**IRX1 (Iroquois-class homeodomain protein IRX-1), Homo sapiens [P78414]**

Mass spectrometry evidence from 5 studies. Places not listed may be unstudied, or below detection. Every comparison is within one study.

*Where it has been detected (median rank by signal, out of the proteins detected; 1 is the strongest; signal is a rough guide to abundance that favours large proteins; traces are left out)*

iPSC-derived cardiomyocytes; #3600 of 6000 (1 study)

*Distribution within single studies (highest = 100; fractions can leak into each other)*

697 cells 100, REH cells 85, COG-LL-355h cells 83, ALL-PO cells 46, down to COG-LL-394h cells 3

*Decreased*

ATG12 knockout vs wild type — human H9 embryonic stem cell-derived induced neurons at day 20 of differentiation — 1.5x (n=4)
STARD7 shRNA knockdown vs control shRNA — human MCF7 breast cancer cells — 2.5x (n=3)

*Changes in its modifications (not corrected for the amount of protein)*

S208 phosphorylation (P78414): 1 day vs 0 min of differentiation — human pluripotent stem cells differentiating into cerebral organoids — 1.6x higher (n=4)
S208 phosphorylation (P78414): 8 days vs 0 min of differentiation — human pluripotent stem cells differentiating into cerebral organoids — 1.9x lower (n=4)
S241 phosphorylation (P78414): 8 days vs 0 min of differentiation — human pluripotent stem cells differentiating into cerebral organoids — 2.2x lower (n=4)
S298 phosphorylation (P78414): 1 day vs 0 min of differentiation — human pluripotent stem cells differentiating into cerebral organoids — 1.6x higher (n=4)
S298 phosphorylation (P78414): 4 days vs 0 min of differentiation — human pluripotent stem cells differentiating into cerebral organoids — 1.6x lower (n=4)
S298 phosphorylation (P78414): 8 days vs 0 min of differentiation — human pluripotent stem cells differentiating into cerebral organoids — 2.1x lower (n=4)
S432 phosphorylation (P78414): 8 days vs 0 min of differentiation — human pluripotent stem cells differentiating into cerebral organoids — 2.4x lower (n=4)
S447 phosphorylation (P78414): 4 days vs 0 min of differentiation — human pluripotent stem cells differentiating into cerebral organoids — 2.1x lower (n=4)
S447 phosphorylation (P78414): 8 days vs 0 min of differentiation — human pluripotent stem cells differentiating into cerebral organoids — 3.3x lower (n=4)